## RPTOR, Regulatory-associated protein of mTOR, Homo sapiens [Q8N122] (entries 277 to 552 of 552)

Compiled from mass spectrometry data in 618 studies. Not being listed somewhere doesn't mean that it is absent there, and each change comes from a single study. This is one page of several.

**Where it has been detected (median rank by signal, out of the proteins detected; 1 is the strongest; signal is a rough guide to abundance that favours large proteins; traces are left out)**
• PC-3 cells | no. 3900 of 7500 (5 studies, 2400 to 4600)
• pancreatic tumor | no. 4100 of 8200 (2 studies, 4000 to 4200)
• granulosa cells | no. 3200 of 5200 (2 studies, 2600 to 3900)
• cholangiocytes | no. 3900 of 7500 (1 study)
• bladder cancer cell lines | no. 3100 of 4900 (1 study)
• NB4 cells | no. 3500 of 6000 (1 study)
• OCI-AML5 cells | no. 3500 of 5900 (1 study)
• iPSC-derived astrocytes (Homo sapiens with JC polyomavirus) | no. 3900 of 7600 (1 study)
• U-937 cells | no. 3600 of 6400 (3 studies, 2500 to 4300)
• BLM cells | no. 4000 of 7700 (1 study)
• GAMG cells | no. 3800 of 7000 (2 studies, 3500 to 4100)
• HCCLM3 cells | no. 3500 of 5800 (1 study)
• Flp-In 293 cells | no. 4000 of 7700 (1 study)
• brain endothelial cells | no. 4200 of 8500 (1 study)
• HEK293T cells (Homo sapiens with Severe acute respiratory syndrome coronavirus 2) | no. 3300 of 5200 (1 study)
• fibroblasts (Homo sapiens with Human betaherpesvirus 5) | no. 3800 of 6900 (1 study)
• mobilized peripheral blood CD34+ cells | no. 4200 of 8300 (1 study)
• OVCAR-3 cells | no. 4300 of 8700 (2 studies, 3400 to 5100)
• pancreatic islets | no. 3500 of 5800 (2 studies, 2900 to 4100)
• interventricular septum | no. 3400 of 5400 (1 study)
• NIH:OVCAR-3 cells | no. 3200 of 4900 (1 study)
• HepAD38 cells | no. 3100 of 4400 (1 study)
• PEO1 cells | no. 3700 of 6300 (1 study)
• AsPC-1 cells | no. 3800 of 6700 (1 study)
• peripheral blood mononuclear cells | no. 3700 of 6300 (3 studies, 2400 to 4400)
• RS4;11 cells | no. 3500 of 5800 (1 study)
• DLD-1 cells | no. 4500 of 9300 (2 studies, 3700 to 5200)
• hTERT RPE-1 cells | no. 4100 of 7800 (2 studies, 2800 to 5400)
• colon goblet cells | no. 3800 of 6800 (1 study)
• embryonic stem cells | no. 4200 of 8100 (4 studies, 3700 to 4500)
• cancer-associated fibroblasts | no. 3800 of 6700 (2 studies, 3400 to 4200)
• SW480 cells | no. 4000 of 7400 (6 studies, 2200 to 4400)
• Ewing sarcoma xenograft tumors (Homo sapiens with Mus musculus) | no. 3500 of 5600 (1 study)
• OECM-1 cells | no. 3800 of 6700 (1 study)
• UM-UC-3 cells | no. 3400 of 5200 (1 study)
• 1BR3-hTERT cells | no. 4000 of 7400 (1 study)
• Huh7 cells (Homo sapiens with MERS coronavirus) | no. 3900 of 6900 (1 study)
• 2-cell embryo | no. 3700 of 6100 (1 study)
• RKO cells | no. 4000 of 7100 (4 studies, 3700 to 4300)
• ES-2 cells | no. 3300 of 4800 (1 study)
• naive T cells | no. 3500 of 5400 (1 study)
• liver endothelial cells | no. 4400 of 8400 (1 study)
• induced pluripotent stem cells | no. 4300 of 7900 (8 studies, middle half 4100 to 4700)
• SKOV3-IP1 cells | no. 3800 of 6300 (1 study)
• kidney | no. 3900 of 6400 (1 study)
• LX-2 cells | no. 4200 of 7300 (2 studies, 3900 to 4400)
• OV231 cells | no. 4100 of 7200 (1 study)
• Huh7 cells | no. 4300 of 7600 (7 studies, 3100 to 5100)
• A375 cells | no. 3800 of 6200 (8 studies, middle half 3000 to 4000)
• trophectoderm-like cells | no. 4600 of 8600 (1 study)
• bone marrow mesenchymal stromal cells | no. 3700 of 5800 (1 study)
• kidney cortex | no. 3900 of 6200 (1 study)
• prostate cancer organoids | no. 4100 of 7100 (1 study)
• iPSC-derived astrocytes | no. 4100 of 6800 (4 studies, 3600 to 4600)
• left atrium | no. 3600 of 5300 (1 study)
• MCF-7 cells | no. 4300 of 7600 (10 studies, middle half 3600 to 4500)
• germinal vesicle oocytes | no. 3800 of 6000 (1 study)
• SCaBER cells | no. 3600 of 5400 (1 study)
• OV81.2 cells | no. 4200 of 7200 (1 study)
• pancreas | no. 3600 of 5400 (2 studies, 3000 to 4300)
• iPSC-derived cardiac cells | no. 4100 of 6800 (1 study)
• KYSE-270 cells | no. 4500 of 8300 (1 study)
• JHOC-5 cells | no. 4100 of 6900 (2 studies, 3500 to 4800)
• myocardium | no. 3900 of 6000 (1 study)
• memory T cells | no. 3700 of 5500 (1 study)
• A431 cells | no. 4500 of 8000 (2 studies, 4400 to 4600)
• pelvis | no. 3700 of 5400 (1 study)
• leukemic stem/progenitor cells | no. 4500 of 7800 (1 study)
• MD55A3 cells | no. 4400 of 7700 (1 study)
• dermal fibroblasts | no. 3900 of 5900 (5 studies, 2700 to 4400)
• testis | no. 3800 of 5700 (1 study)
• HEK293 Flp-In cells | no. 4700 of 8400 (1 study)
• KM12C cells | no. 4200 of 6800 (1 study)
• DU145 cells | no. 4000 of 6200 (2 studies, 3700 to 4300)
• intestinal epithelial cell monolayers | no. 3800 of 5500 (1 study)
• midbrain organoids | no. 4000 of 6300 (1 study)
• gastric cancer cell lines | no. 4400 of 7500 (1 study)
• vertebra bone marrow | no. 3800 of 5400 (1 study)
• skin | no. 3800 of 5400 (1 study)
• NCI-H292 cells | no. 4000 of 6000 (1 study)
• patient-derived tumoroids | no. 4200 of 6600 (1 study)
• MOLT-4 cells | no. 4000 of 6100 (1 study)
• bronchial epithelial cells (Homo sapiens with Severe acute respiratory syndrome-related coronavirus) | no. 3800 of 5400 (1 study)
• skin organoid epidermis | no. 4300 of 7100 (1 study)
• neural progenitor cells | no. 4500 of 7500 (2 studies, 4200 to 4800)
• cervical squamous cell carcinoma cells | no. 4100 of 6300 (1 study)
• breast | no. 4400 of 7300 (1 study)
• choroid plexus organoids | no. 4100 of 6300 (1 study)
• LNCaP cells | no. 4200 of 6400 (4 studies, 3700 to 4900)
• exocrine pancreas | no. 4300 of 6700 (1 study)
• LS174T cells | no. 4000 of 6000 (1 study)
• hESC-derived organoids | no. 4400 of 7200 (1 study)
• H441 cells | no. 4600 of 7700 (2 studies, 4500 to 4700)
• pluripotent stem cells | no. 4000 of 5600 (1 study)
• GP2d cells | no. 4100 of 6200 (1 study)
• transplanted colon organoids | no. 4300 of 6700 (1 study)
• AC16 cells | no. 4300 of 6500 (2 studies, 4100 to 4400)
• Calu-3 cells (Homo sapiens with Severe acute respiratory syndrome coronavirus 2) | no. 4600 of 7500 (2 studies, 4200 to 5000)
• skin tumor | no. 4300 of 6500 (1 study)
• pericytes | no. 4300 of 6500 (1 study)
• SK-MEL-2 cells | no. 4300 of 6600 (1 study)
• enteroids | no. 4200 of 6300 (1 study)
• BJ-5ta cells | no. 4300 of 6400 (1 study)
• iPSC-derived midbrain progenitor cells | no. 4400 of 6700 (1 study)
• iPSC-derived midbrain dopaminergic neurons | no. 4400 of 6800 (2 studies)
• cultured adipocytes | no. 4200 of 6000 (1 study)
• 293T cells | no. 4700 of 7600 (1 study)
• proximal tubular epithelial cells | no. 4300 of 6400 (1 study)
• endothelial colony forming cells | no. 5000 of 8300 (1 study)
• 293T cells (Homo sapiens with Severe acute respiratory syndrome coronavirus 2) | no. 4700 of 7600 (1 study)
• 22Rv1 cells | no. 4600 of 7000 (2 studies, 4500 to 4600)
• colon organoids | no. 4700 of 7500 (1 study)
• SU.86.86 cells | no. 4900 of 7900 (1 study)
• Huh7 cells (Homo sapiens with SARS coronavirus) | no. 4400 of 6500 (1 study)
• NCI-H1975 cells | no. 5000 of 7900 (1 study)
• liver metastasis | no. 4700 of 7000 (1 study)
• WM239A cells | no. 4700 of 7200 (1 study)
• MelJuSo cells | no. 4600 of 6700 (1 study)
• SK-MEL-147 cells | no. 5000 of 8000 (1 study)
• microglia | no. 4900 of 7200 (1 study)
• KM12SM cells | no. 4700 of 6700 (1 study)
• Huh7 cells (Homo sapiens with Severe acute respiratory syndrome coronavirus 2) | no. 5100 of 7600 (1 study)
• IMR-90 cells | no. 5100 of 7500 (1 study)

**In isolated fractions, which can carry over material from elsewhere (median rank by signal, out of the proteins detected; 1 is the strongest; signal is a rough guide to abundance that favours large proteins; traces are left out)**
• PC-3 cells, extracellular vesicles | no. 330 of 3600 (1 study)
• A549 cells, late endosomes (Homo sapiens with Influenza A virus) | no. 700 of 7200 (1 study)
• KM12L4a cells, culture medium | no. 520 of 2700 (1 study)
• SHEP21N cells, membranes | no. 820 of 3200 (1 study)
• angular gyrus, sarkosyl-insoluble fraction | no. 1500 of 7500 (1 study)
• LNCaP cells, extracellular vesicles | no. 1200 of 3800 (1 study)
• fibroblasts, organelles (Homo sapiens with Murine respirovirus) | no. 1900 of 6700 (1 study)

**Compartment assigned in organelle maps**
• nucleus (UniProt gives lysosome and cytoplasm) | CFBE41o- cells
• lysosome | HEK293 cells

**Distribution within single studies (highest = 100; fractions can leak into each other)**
• MDA-MB-157 cells 100, T47D cells 74, HCC1419 cells 70, HCC1143 cells 68, down to MCF7 cells 54
• Kasumi-1 cells 100, MM6 cells 98, Mono-Mac-6 cells 87, THP-1 cells 79, down to SKM-1 cells 20
• SK-MEL-3 cells 100, SK-MEL-1 cells 83, A375 cells 61, G-361 cells 57, down to RPMI-7951 cells 29
• MOLT-14 cells 100, ALL-SIL cells 82, MOLT-13 cells 77, MN-60 cells 75, down to CCRF-CEM cells 47
• TT cells 100, COR-L24 cells 75, KYSE-270 cells 48, SU.86.86 cells 37
• SK-N-AS cells 100, HEK293T cells 45, Jurkat cells 39, CAL-33 cells 33
• HCT116 cells 100, HEK293T cells 66, U2OS cells 63, RPE1 cells 50
• NCI-H2030 cells 100, K562 cells 87, LPS141 cells 79, BLM cells 77, down to SK-MEL-147 cells 43
• MIA PaCa-2 cells 100, SW1990 cells 72, HPAC cells 68, Panc 10.05 cells 66, down to AsPC-1 cells 35
• HepG2 cells 100, PH5CH cells 64, SNU-182 cells 55, HLF cells 53, down to PH5CM-LTb1 cells 20

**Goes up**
• human A549 lung adenocarcinoma cells pre-treated with interferon alpha | RTCB knockout vs non-targeting control, both pre-treated with interferon alpha | quantified only in RTCB KO (n=4)
• engineered cardiac microtissues from human embryonic stem cell-derived cardiomyocytes and fibroblasts | hESC-macrophage engraftment vs no macrophages, day 3 | 1.5× (n=7)
• 10-week cortical organoids differentiated from human induced pluripotent stem cells vs human induced pluripotent stem cells (UCLiOO017-A-1 line) | cortical organoids (IDMA medium) vs undifferentiated iPSCs | 3.2× (n=3)
• 10-week cortical organoids differentiated from human induced pluripotent stem cells vs human induced pluripotent stem cells (UCLiOO017-A-1 line) | cortical organoids (BrainPhys medium) vs undifferentiated iPSCs | 3.7× (n=3)
• human neocortex-derived neuroepithelial stem cell cultures | 30 days of differentiation vs undifferentiated stem cells | 2.8× (n=3)
• human neocortex-derived neuroepithelial stem cell cultures | 60 days of differentiation vs undifferentiated stem cells | 2.6× (n=3)
• human neocortex-derived neuroepithelial stem cell cultures | 120 days of differentiation vs undifferentiated stem cells | 1.5× (n=2)
• human HEK293 cells grown on galactose medium | HA-tagged Orf9b expression vs mock, in wild-type cells | quantified only in WT Orf9b (n=4)
• human hiPSC-derived Ngn2-induced neurons vs human hiPSCs | Ngn2-induced neurons (18 days) vs hiPSCs | 2× (n=2)
• H9 human embryonic stem cells differentiating into induced neurons by NGN2 induction | day 4 vs day 0 of neuronal differentiation | 1.5× (n=2)
• H9 human embryonic stem cells differentiating into induced neurons by NGN2 induction | day 6 vs day 0 of neuronal differentiation | 1.7× (n=2)
• H9 human embryonic stem cells differentiating into induced neurons by NGN2 induction | day 8 vs day 0 of neuronal differentiation | 2.3× (n=2)
• H9 human embryonic stem cells differentiating into induced neurons by NGN2 induction | day 10 vs day 0 of neuronal differentiation | 2.3× (n=2)
• H9 human embryonic stem cells differentiating into induced neurons by NGN2 induction | day 12 vs day 0 of neuronal differentiation | 2.3× (n=2)
• human iPSC-derived NGN2-induced glial-free excitatory neurons (igNeurons) differentiated from iPSCs | 9 days of differentiation vs undifferentiated iPSCs | 1.7× (n=3)
• human iPSC-derived cells carrying doxycycline-inducible NGN2, cultured feeder-free | day 7 of neuronal induction vs undifferentiated iPSCs | 2.5× (n=3)
• human iPSC-derived cells carrying doxycycline-inducible NGN2, cultured feeder-free | day 14 of neuronal induction vs undifferentiated iPSCs | 3× (n=3)
• human KOLF2.1J iPSCs differentiated into neurons in culture | day 3 of neuronal differentiation vs undifferentiated iPSCs | 1.7× (n=5)
• human KOLF2.1J iPSCs differentiated into neurons in culture | day 7 of neuronal differentiation vs undifferentiated iPSCs | 1.8× (n=5)
• human KOLF2.1J iPSCs differentiated into neurons in culture | day 10 of neuronal differentiation vs undifferentiated iPSCs | 1.6× (n=5)
• human KOLF2.1J iPSCs differentiated into neurons in culture | day 14 of neuronal differentiation vs undifferentiated iPSCs | 1.8× (n=5); this study has 2 more such comparisons
• liver tissue from patients with hepatocellular carcinoma | hepatocellular carcinoma tumor vs adjacent non-tumor tissue | 2× (n=124)
• human LUHMES cells differentiated towards neurons in culture | day 15 of differentiation vs day 0, wild type | 1.7× (n=3)
• membrane proteins from human lung adenocarcinoma cell lines | CL1-5 cell line vs CL1-0 cell line | 2× (n=3)
• primary human myotubes differentiated in culture from skeletal muscle myoblasts in serum-free medium | day 10 vs day 1 of differentiation, with IGF1 | 1.6× (n=4)
• human ReNcell neural stem cells differentiated into neurons | day 8 vs day 0 of neuronal induction, 2D culture | 1.6× (n=2)
• human ReNcell neural stem cells differentiated into neurons | day 18 vs day 0 of neuronal induction, 2D culture | 1.6× (n=2)
• human ReNcell neural stem cells differentiated into neurons | day 8 vs day 0 of neuronal induction, 3D culture | 1.6× (n=2)
• human ReNcell neural stem cells differentiated into neurons | day 18 vs day 0 of neuronal induction, 3D culture | 1.8× (n=2)
• human SW620 colorectal adenocarcinoma cells vs human SW480 colorectal adenocarcinoma cells | SW620 vs SW480 cells | 1.4× (n=3)
• culture supernatant of human THP-1 cells | TNF plus cycloheximide (24 h) vs before treatment | quantified only in 24 h (n=4)
• human WI-38 fibroblast cells | aging vs control | 1.4×

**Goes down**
• human A375 melanoma cells | CR-1-31-B (10 nM, 36 h) vs DMSO | 1.7× (n=4)
• primary B cells isolated from human peripheral blood and cultured | EBV infection (7 days) vs uninfected | 1.4× (n=3)
• primary B cells isolated from human peripheral blood and cultured | EBV infection (14 days) vs uninfected | 1.4× (n=3)
• primary B cells isolated from human peripheral blood and cultured | EBV infection (28 days) vs uninfected | 1.4× (n=3)
• brain tissue from human donors | c9+FTLD-TDP vs healthy control | 1.9× (n=10)
• lysosomes purified from human HEK293T cells | LYSET knockout vs wild type | 2.5× (n=3)
• proliferative early-passage human IMR90 lung fibroblasts | DMAG-17 (3 days) vs untreated | 1.7× (n=3)
• lysosomes isolated by Lyso-IP from human K562 CRISPRi cells (total lysosomal extract) | ATP6V1E1 knockdown vs non-targeting control | 1.8× (n=3)
• kidney organoids differentiated from human induced pluripotent stem cells | day 34 vs day 22 of differentiation | 1.6× (n=3)
• human MOLM-13 acute myeloid leukemia cells | 0.5 µM azacytidine vs untreated | 2.1× (n=4)
• extracellular vesicles secreted by human MOLM-14 acute myeloid leukemia cells | 10 nM crenolanib plus 50 nM HPI-1 vs DMSO control | 1.4× (n=3)
• human RPE1 cells arrested in G1 with palbociclib | palbociclib alone (enlarged) vs palbociclib plus Torin1 for 6 days | 1.7× (n=3)
• human SH-SY5Y neuroblastoma cells | retinoic acid (7 days) vs vehicle | quantified only in vehicle 7 d (n=3)
• human SUM159 breast cancer cells | MZ1-resistant vs parental | 1.7× (n=4)
• chromatin fraction of human U2OS cells | H2O2 (5 min) vs untreated | 2.2× (n=4)
• chromatin fraction of human U2OS cells | H2O2 (20 min) vs untreated | 4.3× (n=4)
• chromatin fraction of human U2OS cells | H2O2 (60 min) vs untreated | 3.3× (n=4)
• primary human umbilical vein endothelial cells (HUVEC) | 1 mM glyoxal (48 h) vs untreated | 6.1× (n=4)

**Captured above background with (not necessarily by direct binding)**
• anti-FLAG pull-downs from human BT-12 atypical teratoid rhabdoid tumor cells | 3xFLAG-AMBRA1 pull-down vs 3xFLAG alone, both with pevonedistat | 3.3× (n=5)
• streptavidin pull-downs of mitochondrial fractions from human cultured cells expressing TurboID (BF) fusions | NDUFA9 pull-down vs mitochondrial-targeted control, empty vector, DMSO | 2.1× (n=3)
• anti-HA pull-downs from human cultured cells arrested in mitosis with nocodazole and treated with BI-2536 | PLK1-3HA pull-down vs control pull-down | 4.8× (n=6)
• streptavidin pull-downs of biotinylated proteins from human T-REx Flp-In HEK293 cells expressing Flag-miniTurbo | miniTurbo-NEDD4-1 proximity labeling vs miniTurbo alone | 7.7× (n=2)
• GFP-Trap pull-downs from human HEK-293 T-REx Flp-In cells | GFP-METTL9 pull-down vs GFP alone | quantified only in GFP-METTL9 (n=3)
• anti-FLAG pull-downs from human Flp-In T-REx HEK-293 cells expressing BirA-FLAG-GATAD1 | wild-type GATAD1 pull-down vs non-induced control | 2× (n=3)
• streptavidin pull-downs of biotinylated proteins from human Flp-In T-REx 293 cells expressing TurboID fusions | TurboID-TMEM192 vs cytosolic TurboID-NES, both after starvation and replenishment | 5.6× (n=3)
• pull-downs from the cytoplasmic fraction of DSP-crosslinked human HEK293-F cells | anti-CCT3 IP vs mock IgG IP, cytoplasmic fraction | quantified only in cytoplasm CCT3 (n=4)
• anti-GFP pull-downs from human HEK293T cells transiently expressing GFP-fusion proteins | GFP-TRIB2 pull-down vs GFP alone | quantified only in TRIB2 (n=3)
• lysosome immunoprecipitations from human 293T cells expressing tagged TMEM192 | TMEM192-3xHA vs TMEM192-2xFLAG IP, in parental cells | quantified only in PAR HA LysoIP (n=4)
• lysosome immunoprecipitations from human 293T cells expressing tagged TMEM192 | TMEM192-3xHA vs TMEM192-2xFLAG IP, in TECPR2 mutant cells | 5.1× (n=4)
• streptavidin pull-downs of APEX2-biotinylated proteins from human HEK293T cells | lysosomal APEX2 (LAMP1) vs cytosolic APEX2 (NES) | 4.2× (n=3)
• Af1521 macrodomain pull-downs from human HEK293T cells expressing YFP-PARP14 vs empty control-bead pull-downs from human HEK293T cells expressing YFP-PARP14 | Af1521 beads vs empty beads, with wild-type PARP14 expressed | quantified only in WT Af1521 (n=5, technical repeats)
• NME1 pull-downs from human HEK293T cell lysate | oligo-pS94-NME1 bait vs unphosphorylated NME1 bait | 3.9× (n=4, technical repeats)
• anti-HSP27 immunoprecipitations from human PC-3 prostate cancer cells | HSP27 immunoprecipitation vs beads-only control | 3.3× (n=3)

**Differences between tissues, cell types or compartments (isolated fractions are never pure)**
• Homo sapiens A549 cells | late vs early endosomes, infected without amphotericin B | 4.8× higher (n=3)
• Homo sapiens | fibroblasts vs iPSCs | 1.5× higher (n=3)
• Homo sapiens | foreskin fibroblasts vs H9 embryonic stem cells | 1.3× higher (n=3)
• Homo sapiens | foreskin fibroblasts vs HS980 embryonic stem cells | 1.6× higher (n=3)
• Homo sapiens | HCT116 vs HCT15 cells, both with BSA vehicle | 2.5× higher (n=6)
• Homo sapiens HEK293F cells | nuclear fraction vs cytoplasmic fraction | 2.3× lower (n=4)
• Homo sapiens | KURAMOCHI vs OVSAHO cells | 2.5× lower (n=6)
• Homo sapiens | KURAMOCHI vs CAOV3 cells | 2.2× lower (n=6)

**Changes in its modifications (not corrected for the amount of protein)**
• S696 phosphorylation (Q8N122): human cardiac myocytes (HCM) in culture | 10% serum (10 min) vs untreated | 5× higher (n=4)
• S696 phosphorylation (Q8N122): human DLD-1 cells | 10% serum (10 min) vs untreated | 59× higher (n=4)
• S696 phosphorylation (Q8N122): human skin-derived mast cells cultured from skin | SCF (8 min) vs untreated | quantified only in SCF 8 min (n=3)
• S696 phosphorylation (Q8N122): human skin-derived mast cells cultured from skin | SCF (30 min) vs untreated | quantified only in SCF 30 min (n=3)
• S696 phosphorylation (Q8N122): human skin-derived mast cells cultured from foreskin tissue | SCF (8 min) vs untreated | quantified only in SCF 8 min (n=3)
• S696 phosphorylation (Q8N122): human skin-derived mast cells cultured from foreskin tissue | SCF (30 min) vs untreated | quantified only in SCF 30 min (n=3)
• S719 phosphorylation (Q8N122): human BL-2 Burkitt lymphoma cells | 30 min anti-IgM stimulation vs unstimulated, both with DMSO solvent | 1.9× higher (n=2)
• S719 phosphorylation (Q8N122): human HCT116 cells | Salmonella infection (30 min) vs uninfected | 2.6× higher (n=3)
• S719 phosphorylation (Q8N122): human ML-1 cells | 10% serum (10 min) vs untreated | 8.3× higher (n=4)
• S721 phosphorylation (Q8N122): human BL-2 Burkitt lymphoma cells | 30 min anti-IgM stimulation vs unstimulated, both with DMSO solvent | 2.2× higher (n=2)
• S721 phosphorylation (Q8N122): human HCT116 cells | Salmonella infection (30 min) vs uninfected | 1.6× higher (n=3)
• S721 phosphorylation (Q8N122): human HCT116 cells | Salmonella infection (2 h) vs uninfected | 1.6× higher (n=3)
• S721 phosphorylation (Q8N122): human hepatocellular carcinoma cells, phosphopeptide-enriched | glucagon vs vehicle | 6.2× higher (n=4)
• S721 phosphorylation (Q8N122): human HepG2 cells | 10% serum (10 min) vs untreated | 2× higher (n=4)
• S721 phosphorylation (Q8N122): human RPE1 epithelial cells | DYRK1B-SFB overexpression (doxycycline, 36 h) vs DYRK1B control line | 2.1× higher (n=2)
• S722 phosphorylation (Q8N122): human 59M ovarian cancer cells | CT45 siRNA vs control siRNA, carboplatin | 1.9× lower (n=4)
• S722 phosphorylation (Q8N122): human BL-2 Burkitt lymphoma cells | 30 min anti-IgM stimulation vs unstimulated, both with DMSO solvent | 2.1× higher (n=2)
• S722 phosphorylation (Q8N122): human HaCaT cells | 10% serum (10 min) vs untreated | 1.5× higher (n=4)
• S722 phosphorylation (Q8N122): human HCT116 cells | Salmonella infection (30 min) vs uninfected | 1.8× higher (n=3)
• S722 phosphorylation (Q8N122): human HCT116 cells | Salmonella infection (2 h) vs uninfected | 1.6× higher (n=3)
• S722 phosphorylation (Q8N122): human MCF7 breast cancer cells | tamoxifen-resistant (TAMR) vs parental, both serum-starved and unstimulated | 3.5× higher (n=3)
• S722 phosphorylation (Q8N122): human OVCAR5 ovarian cancer cells | cisplatin for 24 h vs untreated, V5 control cells | 1.8× lower (n=4)
• S722 phosphorylation (Q8N122): human OVCAR5 ovarian cancer cells | cisplatin for 24 h vs untreated, V5-CT45 cells | 2.4× lower (n=4)
• S722 phosphorylation (Q8N122): human PANC-1 pancreatic carcinoma cells | vvDD-IL2 vaccinia virus infection vs mock | 1.8× lower (n=4)
• S722 phosphorylation (Q8N122): human retinal pigment epithelial cells | USP7 inhibitor (2 h) vs untreated | 2.8× lower (n=3)
• S722 phosphorylation (Q8N122): human retinal pigment epithelial cells | USP7 inhibitor (4 h) vs untreated | 2.6× lower (n=2)
• S722 phosphorylation (Q8N122): human retinal pigment epithelial cells | okadaic acid vs untreated | 1.4× lower (n=3)
• S722 phosphorylation (Q8N122): differentiated human SGBS adipocytes at day 12 | 2 µM rosiglitazone vs solvent control | 2× higher (n=4)
• S722 phosphorylation (Q8N122): differentiated human SGBS adipocytes at day 12 vs human SGBS preadipocytes | differentiated adipocytes (solvent) vs preadipocytes | 1.8× lower (n=4)
• S722 phosphorylation (Q8N122): human WTC11 induced pluripotent stem cells in pluripotency medium | hypertonic shock for 5 min vs untreated control | 4.8× higher (n=4)
• S859 phosphorylation (Q8N122): human 5637 bladder cancer cells | hypoxia and glucose deprivation vs normoxia and glucose-replete | 1.9× lower (n=3)
• S859 phosphorylation (Q8N122): washed blood platelets from healthy adult volunteers | CRP-XL (10 µg/ml, 5 min) vs resting | 1.6× lower (n=5)
• S859 phosphorylation (Q8N122): human cardiac myocytes (HCM) in culture | 10% serum (10 min) vs untreated | 2.9× lower (n=4)
• S859 phosphorylation (Q8N122): human DLD-1 cells | 10% serum (10 min) vs untreated | 2× lower (n=4)
• S859 phosphorylation (Q8N122): human OVCAR5 ovarian cancer cells | cisplatin for 24 h vs untreated, V5-CT45 cells | 1.6× higher (n=4)
• S859 phosphorylation (Q8N122): human retinal pigment epithelial cells | okadaic acid vs untreated | 1.3× lower (n=3)
• S859 phosphorylation (Q8N122): human SH-SY5Y neuroblastoma cells, serum-starved for 4 h | insulin (10 nM, 15 min) vs unstimulated | 1.7× lower (n=5)
• S859 phosphorylation (Q8N122): human SH-SY5Y neuroblastoma cells, serum-starved for 4 h | IGF-1 (10 nM, 15 min) vs unstimulated | 1.7× lower (n=6)
• S859 phosphorylation (Q8N122): human SH-SY5Y neuroblastoma cells, serum-starved for 4 h | 1Ins analog (10 nM, 15 min) vs unstimulated | 1.5× lower (n=6)
• S859 phosphorylation (Q8N122): human T24 bladder cancer cells | hypoxia and glucose deprivation vs normoxia and glucose-replete | 3.4× lower (n=3)
• S859 phosphorylation (Q8N122): human U251 glioblastoma cells | 10 µM L41 (72 h) vs untreated | 1.6× lower (n=4)
• S863 phosphorylation (Q8N122): human ACHN kidney cancer cells with RICTOR shRNA vs human ACHN kidney cancer cells with scrambled shRNA | RICTOR shRNA vs scrambled shRNA, both not irradiated | 2.6× higher (n=4)
• S863 phosphorylation (Q8N122): washed blood platelets from healthy adult volunteers | CRP-XL (10 µg/ml, 5 min) vs resting | 1.5× higher (n=5)
• S863 phosphorylation (Q8N122): human MM.1S multiple myeloma cells | z-VAD-FMK added to carfilzomib vs carfilzomib alone | 1.7× lower (n=3)
• S863 phosphorylation (Q8N122): human retinal pigment epithelial cells | okadaic acid vs untreated | 1.5× lower (n=3)
• S863 phosphorylation (Q8N122): human skin-derived mast cells cultured from skin | SCF (8 min) vs untreated | 1.7× higher (n=3)
• S863 phosphorylation (Q8N122): human skin-derived mast cells cultured from skin | SCF (30 min) vs untreated | 1.8× higher (n=3)
• S863 phosphorylation (Q8N122): human skin-derived mast cells cultured from foreskin tissue | SCF (8 min) vs untreated | 1.7× higher (n=3)
• S863 phosphorylation (Q8N122): human skin-derived mast cells cultured from foreskin tissue | SCF (30 min) vs untreated | 1.8× higher (n=3)
• S863 phosphorylation (Q8N122): human pluripotent stem cells differentiating into cerebral organoids | 8 days vs 0 min of differentiation | 1.3× higher (n=4)
• S863 phosphorylation (Q8N122): human SW837 colorectal cancer cells | MRTX1257 (72 h) vs DMSO | 1.4× higher (n=4)
• S863 phosphorylation (Q8N122): human T24 bladder cancer cells | hypoxia and glucose deprivation vs normoxia and glucose-replete | 2.2× lower (n=3)
• S877 phosphorylation (Q8N122): human 59M ovarian cancer cells | CT45 siRNA vs control siRNA, carboplatin | 2.7× lower (n=4)
• S877 phosphorylation (Q8N122): differentiated human SGBS adipocytes at day 12 | 2 µM rosiglitazone vs solvent control | 1.7× higher (n=4)
• S877 phosphorylation (Q8N122): human T24 bladder cancer cells | hypoxia and glucose deprivation vs normoxia and glucose-replete | 1.9× lower (n=3)
• T706 phosphorylation (Q8N122): human HepG2 cells | 10% serum (10 min) vs untreated | 9.4× higher (n=4)
• T865 phosphorylation (Q8N122): differentiated human SGBS adipocytes at day 12 vs human SGBS preadipocytes | differentiated adipocytes (solvent) vs preadipocytes | 1.5× higher (n=4)
• T917 phosphorylation (Q8N122): human SW-480 colorectal adenocarcinoma cells | LB-100 (4 µM, 12 h) vs untreated | quantified only in LB-100 (n=4)
• Y692 phosphotyrosine (Q8N122): human TMD8 lymphoma cells expressing BTK | pirtobrutinib vs DMSO in wild-type BTK cells | 1.4× higher (n=2)
• Y692 phosphotyrosine (Q8N122): human TMD8 lymphoma cells expressing BTK | pirtobrutinib vs DMSO in BTK L528W cells | 1.4× higher (n=3)
• Y793 phosphorylation (Q8N122): human cardiac myocytes (HCM) in culture | 10% serum (10 min) vs untreated | 6× lower (n=4)